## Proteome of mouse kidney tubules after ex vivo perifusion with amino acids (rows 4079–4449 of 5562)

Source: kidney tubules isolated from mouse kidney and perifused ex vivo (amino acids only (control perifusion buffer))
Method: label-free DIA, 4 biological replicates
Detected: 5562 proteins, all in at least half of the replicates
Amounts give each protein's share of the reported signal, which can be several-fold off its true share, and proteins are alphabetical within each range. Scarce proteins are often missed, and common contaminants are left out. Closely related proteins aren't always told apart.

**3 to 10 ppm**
symbol,accession,protein_name
Abcc1,O35379,Multidrug resistance-associated protein 1
Abhd12,Q99LR1,Lysophosphatidylserine lipase ABHD12
Abl2,Q4JIM5,Tyrosine-protein kinase ABL2
Acaca,Q5SWU9,Acetyl-CoA carboxylase 1
Acap2,Q6ZQK5,"Arf-GAP with coiled-coil, ANK repeat and PH domain-containing protein 2"
Adcy6,Q01341,Adenylate cyclase type 6
Adnp,Q9Z103,Activity-dependent neuroprotector homeobox protein
Adpgk,Q8VDL4,ADP-dependent glucokinase
Adra2b,P30545,Alpha-2B adrenergic receptor
Akap17a,A0AAA9WW07,A-kinase anchor protein 17A
Akt1,P31750,RAC-alpha serine/threonine-protein kinase
Alkbh3,Q8K1E6,Alpha-ketoglutarate-dependent dioxygenase alkB homolog 3
Ampd2,Q9DBT5,AMP deaminase 2
Ankib1,Q6ZPS6,Ankyrin repeat and IBR domain-containing protein 1
Ankle2,Q6P1H6,Ankyrin repeat and LEM domain-containing protein 2
Ankrd28,Q505D1,Serine/threonine-protein phosphatase 6 regulatory ankyrin repeat subunit A
Anks1a,P59672,Ankyrin repeat and SAM domain-containing protein 1A
Ano10,Q8BH79,Anoctamin-10
Anp32e,P97822,Acidic leucine-rich nuclear phosphoprotein 32 family member E
Anxa13,Q99JG3,Annexin A13
Arhgef1,Q61210,Rho guanine nucleotide exchange factor 1
Arhgef7,Q9ES28,Rho guanine nucleotide exchange factor 7
Arih2,Q9Z1K6,E3 ubiquitin-protein ligase ARIH2
Ash2l,Q91X20,Set1/Ash2 histone methyltransferase complex subunit ASH2
Atg2a,Q6P4T0,Autophagy-related protein 2 homolog A
Atrx,Q61687,Transcriptional regulator ATRX
B3gat3,P58158,Galactosylgalactosylxylosylprotein 3-beta-glucuronosyltransferase 3
Babam2,Q8K3W0,BRISC and BRCA1-A complex member 2
Bag3,Q9JLV1,BAG family molecular chaperone regulator 3
Bcl2,P10417,Apoptosis regulator Bcl-2
Bcl7c,O08664,B-cell CLL/lymphoma 7 protein family member C
Bicd2,Q921C5,Protein bicaudal D homolog 2
Bin1,O08539,Myc box-dependent-interacting protein 1
Bloc1s2,Q9CWG9,Biogenesis of lysosome-related organelles complex 1 subunit 2
Bltp2,Q5SYL3,Bridge-like lipid transfer protein family member 2
Bmi1,P25916,Polycomb complex protein BMI-1
Bnip3l,Q9Z2F7,BCL2/adenovirus E1B 19 kDa protein-interacting protein 3-like
Bod1l,E9Q6J5,Biorientation of chromosomes in cell division protein 1-like 1
Borcs5,Q9D920,BLOC-1-related complex subunit 5
Bpgm,P15327,Bisphosphoglycerate mutase
Brcc3,P46737,Lys-63-specific deubiquitinase BRCC36
Brd9,Q3UQU0,Bromodomain-containing protein 9
Brox,Q8K2Q7,BRO1 domain-containing protein BROX
Cacfd1,Q8BG21,Calcium channel flower homolog
Cant1,Q8VCF1,Soluble calcium-activated nucleotidase 1
Casd1,Q7TN73,N-acetylneuraminate (7)9-O-acetyltransferase
Cbr2,P08074,Carbonyl reductase [NADPH] 2
Cdc42bpb,Q7TT50,Serine/threonine-protein kinase MRCK beta
Cdc42ep4,Q9JM96,Cdc42 effector protein 4
Cdk16,Q04735,Cyclin-dependent kinase 16
Cdk18,Q04899,Cyclin-dependent kinase 18
Cdk5,P49615,Cyclin-dependent kinase 5
Cdk6,Q64261,Cyclin-dependent kinase 6
Cfhr2,A0A668KLU9,Complement factor H-related 2
Chmp6,P0C0A3,Charged multivesicular body protein 6
Chmp7,Q8R1T1,Charged multivesicular body protein 7
Chtop,Q9CY57,Chromatin target of PRMT1 protein
Ciao1,Q99KN2,Probable cytosolic iron-sulfur protein assembly protein CIAO1
Clcnkb,Q9WUB6,Chloride channel protein ClC-Kb
Cmtr1,Q9DBC3,Cap-specific mRNA (nucleoside-2'-O-)-methyltransferase 1
Cnnm3,Q32NY4,Metal transporter CNNM3
Cnnm4,Q69ZF7,Metal transporter CNNM4
Cnot11,Q9CWN7,CCR4-NOT transcription complex subunit 11
Cnot2,Q8C5L3,CCR4-NOT transcription complex subunit 2
Commd4,Q9CQ02,COMM domain-containing protein 4
Copz2,Q9JHH9,Coatomer subunit zeta-2
Cpeb3,Q7TN99,Cytoplasmic polyadenylation element-binding protein 3
Cpeb4,Q7TN98,Cytoplasmic polyadenylation element-binding protein 4
Cpsf2,O35218,Cleavage and polyadenylation specificity factor subunit 2
Creb1,Q01147,Cyclic AMP-responsive element-binding protein 1
Crtap,Q9CYD3,Cartilage-associated protein
Cst6,Q9D1B1,Cystatin E/M
Cstf2t,Q8C7E9,Cleavage stimulation factor subunit 2 tau variant
Ctdp1,Q7TSG2,RNA polymerase II subunit A C-terminal domain phosphatase
Ctnnal1,O88327,Alpha-catulin
Ctnnbl1,Q9CWL8,Beta-catenin-like protein 1
Ctsl,P06797,Procathepsin L
Cyth1,Q9QX11,Cytohesin-1
Dcaf5,Q80T85,DDB1- and CUL4-associated factor 5
Dda1,Q9D9Z5,DET1- and DDB1-associated protein 1
Ddah2,Q99LD8,Putative hydrolase DDAH2
Ddx39a,Q8VDW0,ATP-dependent RNA helicase DDX39A
Ddx54,Q8K4L0,ATP-dependent RNA helicase DDX54
Dgat1,Q9Z2A7,Diacylglycerol O-acyltransferase 1
Dgkq,Q6P5E8,Diacylglycerol kinase theta
Dlg3,P70175,Disks large homolog 3
Dnajb4,Q9D832,DnaJ homolog subfamily B member 4
Dnajc10,Q9DC23,DnaJ homolog subfamily C member 10
Dnajc8,Q6NZB0,DnaJ homolog subfamily C member 8
Dock5,B2RY04,Dedicator of cytokinesis protein 5
Dock7,Q8R1A4,Dedicator of cytokinesis protein 7
Dph7,Q9CYU6,Diphthine methyltransferase
Dpy19l4,A2AJQ3,Probable C-mannosyltransferase DPY19L4
Dsp,E9Q557,Desmoplakin
Dtnbp1,Q91WZ8,Dysbindin
Dusp23,Q6NT99,Dual specificity protein phosphatase 23
Egfr,Q01279,Epidermal growth factor receptor
Eif4ebp2,P70445,Eukaryotic translation initiation factor 4E-binding protein 2
Elac2,Q80Y81,Zinc phosphodiesterase ELAC protein 2
Elovl7,Q9D2Y9,Very long chain fatty acid elongase 7
Elp2,Q91WG4,Elongator complex protein 2
Eml3,Q8VC03,Echinoderm microtubule-associated protein-like 3
Enah,Q03173,Protein enabled homolog
Engase,Q8BX80,Cytosolic endo-beta-N-acetylglucosaminidase
Entpd2,O55026,Ectonucleoside triphosphate diphosphohydrolase 2
Epn2,Q8CHU3,Epsin-2
Epn3,Q91W69,Epsin-3
Eral1,Q9CZU4,"GTPase Era, mitochondrial"
Ergic2,Q9CR89,Endoplasmic reticulum-Golgi intermediate compartment protein 2
Exosc9,Q9JHI7,Exosome complex component RRP45
Fam98a,Q3TJZ6,Protein FAM98A
Fhip1b,Q3U2I3,FHF complex subunit HOOK-interacting protein 1B
Fip1l1,Q9D824,Pre-mRNA 3'-end-processing factor FIP1
Fnbp1,Q80TY0,Formin-binding protein 1
Fnta,Q61239,Protein farnesyltransferase/geranylgeranyltransferase type-1 subunit alpha
Furin,P23188,Furin
Fyco1,Q8VDC1,FYVE and coiled-coil domain-containing protein 1
Gadd45gip1,Q9CR59,Large ribosomal subunit protein mL64
Gas6,Q61592,Growth arrest-specific protein 6
Gc,P21614,Vitamin D-binding protein
Gca,Q8VC88,Grancalcin
Gcc2,Q8CHG3,GRIP and coiled-coil domain-containing protein 2
Gfus,P23591,GDP-L-fucose synthase
Git2,Q9JLQ2,ARF GTPase-activating protein GIT2
Gmppb,Q8BTZ7,Mannose-1-phosphate guanylyltransferase catalytic subunit beta
Gtf2b,P62915,Transcription initiation factor IIB
H2-Q7/H2-Q8,P14429,"H-2 class I histocompatibility antigen, Q7 alpha chain"
Hbs1l,Q69ZS7,HBS1-like protein
Hddc2,Q3SXD3,5'-deoxynucleotidase HDDC2
Heatr6,Q6P1G0,HEAT repeat-containing protein 6
Herc4,Q6PAV2,Probable E3 ubiquitin-protein ligase HERC4
Homer1,Q9Z2Y3,Homer protein homolog 1
Hook2,Q7TMK6,Protein Hook homolog 2
Ier3ip1,Q9CR20,Immediate early response 3-interacting protein 1
Ift122,Q6NWV3,Intraflagellar transport protein 122 homolog
Il12b,P43432,Interleukin-12 subunit beta
Ildr2,B5TVM2,Immunoglobulin-like domain-containing receptor 2
Impact,O55091,Protein IMPACT
Insr,P15208,Insulin receptor
Ints2,Q80UK8,Integrator complex subunit 2
Isy1,Q69ZQ2,Pre-mRNA-splicing factor ISY1 homolog
Itch,Q8C863,E3 ubiquitin-protein ligase Itchy
Itga7,Q61738,Integrin alpha-7
Itgb3,O54890,Integrin beta-3
Itgb6,Q9Z0T9,Integrin beta-6
Kat8,Q9D1P2,Histone acetyltransferase KAT8
Kcnab2,P62482,Voltage-gated potassium channel subunit beta-2
Kdm2a,P59997,Lysine-specific demethylase 2A
Kif1c,O35071,Kinesin-like protein KIF1C
Kif2a,P28740,Kinesin-like protein KIF2A
Kif3a,P28741,Kinesin-like protein KIF3A
Kpna2,P52293,Importin subunit alpha-1
Lancl2,Q9JJK2,LanC-like protein 2
Larp1b,F6U5V1,La ribonucleoprotein 1B
Larp7,Q05CL8,La-related protein 7
Las1l,A2BE28,Ribosomal biogenesis protein LAS1L
Lcp1,Q61233,Plastin-2
Lemd2,Q6DVA0,LEM domain-containing protein 2
Lig3,P97386,DNA ligase 3
Lrrc40,Q9CRC8,Leucine-rich repeat-containing protein 40
Lsm14a,Q8K2F8,Protein LSM14 homolog A
Lsm4,Q9QXA5,U6 snRNA-associated Sm-like protein LSm4
Lss,Q8BLN5,Lanosterol synthase
Ltn1,Q6A009,E3 ubiquitin-protein ligase listerin
Lyrm7,Q9DA03,Complex III assembly factor LYRM7
Lzic,Q8K3C3,Protein LZIC
Man1b1,A2AJ15,"Endoplasmic reticulum mannosyl-oligosaccharide 1,2-alpha-mannosidase"
Map2k3,O09110,Dual specificity mitogen-activated protein kinase kinase 3
Map2k4,P47809,Dual specificity mitogen-activated protein kinase kinase 4
Map3k15,A2AQW0,Mitogen-activated protein kinase kinase kinase 15
Max,P28574,Protein max
Mios,Q8VE19,GATOR2 complex protein MIOS
Mospd2,Q9CWP6,Motile sperm domain-containing protein 2
Mpv17,P19258,Mitochondrial inner membrane protein Mpv17
Mrm2,Q9CPY0,"rRNA methyltransferase 2, mitochondrial"
Msh2,P43247,DNA mismatch repair protein Msh2
Mtatp8,P03930,ATP synthase F(0) complex subunit 8
Mterf2,Q8BKY8,"Transcription termination factor 2, mitochondrial"
Mtfr1,Q99MB2,Mitochondrial fission regulator 1
Mtmr1,Q9Z2C4,Phosphatidylinositol-3-phosphate phosphatase MTMR1
Mto1,Q923Z3,"5-taurinomethyluridine-[tRNA] synthase subunit MTO1, mitochondrial"
Mtpap,Q9D0D3,"Poly(A) RNA polymerase, mitochondrial"
Mtx3,D3YTP3,Metaxin
Mycbp2,Q7TPH6,E3 ubiquitin-protein ligase MYCBP2
Myo1b,P46735,Unconventional myosin-Ib
Naa10,Q9QY36,N-alpha-acetyltransferase 10
Nabp2,Q8R2Y9,SOSS complex subunit B1
Nbeal2,Q6ZQA0,Neurobeachin-like protein 2
Ncor1,Q60974,Nuclear receptor corepressor 1
Nectin2,P32507,Nectin-2
Nelfe,P19426,Negative elongation factor E
Nfib,P97863,Nuclear factor 1 B-type
Nfxl1,E9Q8I7,"Nuclear transcription factor, X-box binding-like 1"
Ngly1,Q9JI78,Peptide-N(4)-(N-acetyl-beta-glucosaminyl)asparagine amidase
Nherf4,Q99MJ6,Na(+)/H(+) exchange regulatory cofactor NHE-RF4
Nhsl2,B1AXH1,NHS-like protein 2
Nifk,Q91VE6,MKI67 FHA domain-interacting nucleolar phosphoprotein
Nipbl,Q6KCD5,Nipped-B-like protein
Nme6,O88425,Nucleoside diphosphate kinase 6
Nol9,Q3TZX8,Polynucleotide 5'-hydroxyl-kinase NOL9
Nrm,Q8VC65,Nurim
Nsd3,Q6P2L6,Histone-lysine N-methyltransferase NSD3
Nt5c,Q9JM14,"5'(3')-deoxyribonucleotidase, cytosolic type"
Nudt6,Q8CH40,Nucleoside diphosphate-linked moiety X motif 6
Nudt9,Q8BVU5,"ADP-ribose pyrophosphatase, mitochondrial"
Nup160,Q9Z0W3,Nuclear pore complex protein Nup160
Nup43,P59235,Nucleoporin Nup43
Nvl,Q9DBY8,Nuclear valosin-containing protein-like
P2rx4,Q9JJX6,P2X purinoceptor 4
Paf1,Q8K2T8,RNA polymerase II-associated factor 1 homolog
Pak1ip1,Q9DCE5,p21-activated protein kinase-interacting protein 1
Pak4,Q8BTW9,Serine/threonine-protein kinase PAK 4
Parn,Q8VDG3,Poly(A)-specific ribonuclease PARN
Parp12,Q8BZ20,Protein mono-ADP-ribosyltransferase PARP12
Pbxip1,Q3TVI8,Pre-B-cell leukemia transcription factor-interacting protein 1
Pcnt,P48725,Pericentrin
Pdcl3,Q8BVF2,Phosducin-like protein 3
Pes1,Q9EQ61,Pescadillo homolog
Pex13,Q9D0K1,Peroxisomal membrane protein PEX13
Pgghg,Q8BP56,Protein-glucosylgalactosylhydroxylysine glucosidase
Phykpl,Q8R1K4,5-phosphohydroxy-L-lysine phospho-lyase
Pigo,Q9JJI6,"GPI ethanolamine phosphate transferase 3, catalytic subunit"
Pik3c3,Q6PF93,Phosphatidylinositol 3-kinase catalytic subunit type 3
Pik3r4,Q8VD65,Phosphoinositide 3-kinase regulatory subunit 4
Pikfyve,Q9Z1T6,1-phosphatidylinositol 3-phosphate 5-kinase
Pip4k2b,Q80XI4,Phosphatidylinositol 5-phosphate 4-kinase type-2 beta
Pla2g15,Q8VEB4,Lysosomal phospholipase A and acyltransferase
Plcg1,Q62077,"1-phosphatidylinositol 4,5-bisphosphate phosphodiesterase gamma-1"
Plcg2,Q8CIH5,"1-phosphatidylinositol 4,5-bisphosphate phosphodiesterase gamma-2"
Plod3,Q9R0E1,Multifunctional procollagen lysine hydroxylase and glycosyltransferase LH3
Polr2g,P62488,DNA-directed RNA polymerase II subunit RPB7
Polrmt,Q8BKF1,"DNA-directed RNA polymerase, mitochondrial"
Pon2,Q62086,Serum paraoxonase/arylesterase 2
Ppm1f,Q8CGA0,Protein phosphatase 1F
Ppp1r1b,Q60829,Protein phosphatase 1 regulatory subunit 1B
Ppp2r1b,Q7TNP2,Serine/threonine-protein phosphatase 2A 65 kDa regulatory subunit A beta isoform
Ppp2r2d,Q925E7,Serine/threonine-protein phosphatase 2A 55 kDa regulatory subunit B delta isoform
Ppp4c,P97470,Serine/threonine-protein phosphatase 4 catalytic subunit
Prkaa1,Q5EG47,5'-AMP-activated protein kinase catalytic subunit alpha-1
Prp4k,Q61136,Serine/threonine-protein kinase PRP4 homolog
Psmb8,P28063,Proteasome subunit beta type-8
Psmf1,Q8BHL8,Proteasome inhibitor PI31 subunit
Ptpn13,Q64512,Tyrosine-protein phosphatase non-receptor type 13
Ptpn21,Q62136,Tyrosine-protein phosphatase non-receptor type 21
Pus10,Q9D3U0,tRNA pseudouridine synthase Pus10
Q3UE31,Q3UE31,Uncharacterized protein KIAA0930 homolog
Q9CYI0,Q9CYI0,Protein Njmu-R1
Rab27a,Q9ERI2,Ras-related protein Rab-27A
Rab38,Q8QZZ8,Ras-related protein Rab-38
Rabep2,Q91WG2,Rab GTPase-binding effector protein 2
Rae1,Q8C570,mRNA export factor
Rap1gap,A2ALS5,Rap1 GTPase-activating protein 1
Rapgef3,Q8VCC8,Rap guanine nucleotide exchange factor 3
Raver1,Q9CW46,Ribonucleoprotein PTB-binding 1
Rbm5,Q91YE7,RNA-binding protein 5
Rcn2,Q8BP92,Reticulocalbin-2
Relch,Q148V7,RAB11-binding protein RELCH
Rif1,Q6PR54,Telomere-associated protein RIF1
Ring1,O35730,E3 ubiquitin-protein ligase RING1
Riox2,Q8CD15,Ribosomal oxygenase 2
Rnf123,Q5XPI3,E3 ubiquitin-protein ligase RNF123
Rnf213,E9Q555,E3 ubiquitin-protein ligase RNF213
Rnf40,Q3U319,E3 ubiquitin-protein ligase BRE1B
RO60,O08848,RNA-binding protein Ro60
Rpa3,Q9CQ71,Replication protein A 14 kDa subunit
Rpap3,Q9D706,RNA polymerase II-associated protein 3
Rpp30,O88796,Ribonuclease P protein subunit p30
Rtf1,A2AQ19,RNA polymerase-associated protein RTF1 homolog
Rtkn,Q8C6B2,Rhotekin
Rwdd4,Q9CPR1,RWD domain-containing protein 4
S100a4,P07091,Protein S100-A4
Sap30bp,Q02614,SAP30-binding protein
Scfd2,Q8BTY8,Sec1 family domain-containing protein 2
Sdf2l1,Q9ESP1,Stromal cell-derived factor 2-like protein 1
Sdhaf3,Q8BQU3,"Succinate dehydrogenase assembly factor 3, mitochondrial"
Selenof,Q9ERR7,Selenoprotein F
Selenom,Q8VHC3,Selenoprotein M
Serpinf1,P97298,Pigment epithelium-derived factor
Serpinf2,Q61247,Alpha-2-antiplasmin
Setd1a,E9PYH6,Histone-lysine N-methyltransferase SETD1A
Shb,Q6PD21,SH2 domain-containing adapter protein B
Sidt2,Q8CIF6,SID1 transmembrane family member 2
Sin3a,Q60520,Paired amphipathic helix protein Sin3a
Slc25a32,Q8BMG8,Solute carrier family 25 member 32
Slc30a1,Q60738,Proton-coupled zinc antiporter SLC30A1
Slc5a3,Q9JKZ2,Sodium/myo-inositol cotransporter
Slc6a9,P28571,Sodium- and chloride-dependent glycine transporter 1
Smarca4,Q3TKT4,SWI/SNF-related matrix-associated actin-dependent regulator of chromatin subfamily A member 4
Smarcb1,Q9Z0H3,SWI/SNF-related matrix-associated actin-dependent regulator of chromatin subfamily B member 1
Smarcd1,Q61466,SWI/SNF-related matrix-associated actin-dependent regulator of chromatin subfamily D member 1
Smarcd2,Q99JR8,SWI/SNF-related matrix-associated actin-dependent regulator of chromatin subfamily D member 2
Smu1,Q3UKJ7,WD40 repeat-containing protein SMU1
Smurf2,A2A5Z6,E3 ubiquitin-protein ligase SMURF2
Snx30,Q8CE50,Sorting nexin-30
Specc1,Q5SXY1,Cytospin-B
Spg21,Q9CQC8,Maspardin
Sptbn2,Q68FG2,Spectrin beta chain
Sqstm1,Q64337,Sequestosome-1
Srgap2,Q91Z67,SLIT-ROBO Rho GTPase-activating protein 2
Srm,Q64674,Spermidine synthase
Srpk2,O54781,SRSF protein kinase 2
Srrm1,Q52KI8,Serine/arginine repetitive matrix protein 1
Ssu72,Q9CY97,RNA polymerase II subunit A C-terminal domain phosphatase SSU72
Steep1,Q8VDP2,STING ER exit protein
Stim2,P83093,Stromal interaction molecule 2
Strip1,Q8C079,Striatin-interacting protein 1
Strn4,P58404,Striatin-4
Stx17,Q9D0I4,Syntaxin-17
Stx18,Q8VDS8,Syntaxin-18
Sun2,Q8BJS4,SUN domain-containing protein 2
Svil,Q8K4L3,Supervillin
Sympk,Q80X82,Symplekin
Synj1,Q8CHC4,Synaptojanin-1
Tacc1,Q6Y685,Transforming acidic coiled-coil-containing protein 1
Taok1,Q5F2E8,Serine/threonine-protein kinase TAO1
Tapbp,Q9R233,Tapasin
Tax1bp1,Q3UKC1,Tax1-binding protein 1 homolog
Tbc1d22b,Q80VE5,"TBC1 domain family, member 22B"
Tbck,Q8BM85,TBC domain-containing protein kinase-like protein
Tbl2,Q9R099,Transducin beta-like protein 2
Tbl3,Q8C4J7,Transducin beta-like protein 3
Tcirg1,Q9JHF5,V-type proton ATPase subunit a
Tdrd7,Q8K1H1,Tudor domain-containing protein 7
Tfcp2l1,Q3UNW5,Transcription factor CP2-like protein 1
Tfeb,Q9R210,Transcription factor EB
Them6,Q80ZW2,Protein THEM6
Thoc1,Q8R3N6,THO complex subunit 1
Thoc2l,E9Q5E2,THO complex subunit 2
Tjap1,Q9DCD5,Tight junction-associated protein 1
Tmem165,P52875,Putative divalent cation/proton antiporter TMEM165
Tmem168,Q91VX9,Transmembrane protein 168
Tmem231,Q3U284,Transmembrane protein 231
Tmem9b,Q9JJR8,Transmembrane protein 9B
Tmx4,Q8C0L0,Thioredoxin-related transmembrane protein 4
Tollip,Q9QZ06,Toll-interacting protein
Top3b,Q9Z321,DNA topoisomerase 3-beta-1
Tpk1,Q9R0M5,Thiamine pyrophosphokinase 1
Trim47,Q8C0E3,E3 ubiquitin-protein ligase TRIM47
Trmt1,Q3TX08,tRNA (guanine(26)-N(2))-dimethyltransferase
Trps1,Q925H1,Zinc finger transcription factor Trps1
Tsc2,Q61037,Tuberin
Tspan15,F7BWT7,Tetraspanin-15
Ttc1,Q91Z38,Tetratricopeptide repeat protein 1
Ttyh2,Q3TH73,Protein tweety homolog 2
Ttyh3,Q6P5F7,Protein tweety homolog 3
Uba5,Q8VE47,Ubiquitin-like modifier-activating enzyme 5
Uckl1,Q91YL3,Uridine-cytidine kinase-like 1
Ufd1,P70362,Ubiquitin recognition factor in ER-associated degradation protein 1
Upf2,A2AT37,Regulator of nonsense transcripts 2
Upp1,P52624,Uridine phosphorylase 1
Usp8,Q80U87,Ubiquitin carboxyl-terminal hydrolase 8
Utp14a,Q640M1,U3 small nucleolar RNA-associated protein 14 homolog A
Uxs1,Q91XL3,UDP-glucuronic acid decarboxylase 1
Vldlr,P98156,Very low-density lipoprotein receptor
Vps37c,Q8R105,Vacuolar protein sorting-associated protein 37C
Vps50,Q8CI71,Syndetin
Vps51,Q3UVL4,Vacuolar protein sorting-associated protein 51 homolog
Vrk3,Q8K3G5,Serine/threonine-protein kinase VRK3
Vti1a,O89116,Vesicle transport through interaction with t-SNAREs homolog 1A
Wdr45,Q91VM3,WD repeat domain phosphoinositide-interacting protein 4
Wdr72,D3YYM4,WD repeat-containing protein 72
Wrnip1,Q91XU0,ATPase WRNIP1
Xdh,Q00519,Xanthine dehydrogenase/oxidase
Yap1,P46938,Transcriptional coactivator YAP1
Ybx3,Q9JKB3,Y-box-binding protein 3
Ythdc1,E9Q5K9,YTH domain-containing protein 1
Zfyve1,Q810J8,Zinc finger FYVE domain-containing protein 1
Zfyve16,Q80U44,Zinc finger FYVE domain-containing protein 16
Znf592,Q8BHZ4,Zinc finger protein 592
Znf598,Q80YR4,E3 ubiquitin-protein ligase ZNF598
Zswim8,Q3UHH1,Zinc finger SWIM domain-containing protein 8